Amuc_0539, Glycoside hydrolase family 2 sugar binding, Akkermansia muciniphila

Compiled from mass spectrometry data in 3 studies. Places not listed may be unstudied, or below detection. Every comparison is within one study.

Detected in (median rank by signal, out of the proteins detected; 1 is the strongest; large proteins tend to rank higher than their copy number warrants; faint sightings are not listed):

  cultured cells; no. 410 of 1100 (2 studies, 230 to 600)
  feces (Mus musculus with Bacteroides caecimuris with Akkermansia muciniphila); no. 2200 of 3900 (1 study)

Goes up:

  added Akkermansia muciniphila vs Bacteroides caecimuris alone, in control mice — feces of gnotobiotic mice colonized with Bacteroides caecimuris — quantified only in wild type, +Akkermansia (n=6)
  added Akkermansia muciniphila vs Bacteroides caecimuris alone, in Hsp60-deleted mice — feces of gnotobiotic mice colonized with Bacteroides caecimuris — quantified only in Hsp60 deletion, +Akkermansia (n=6)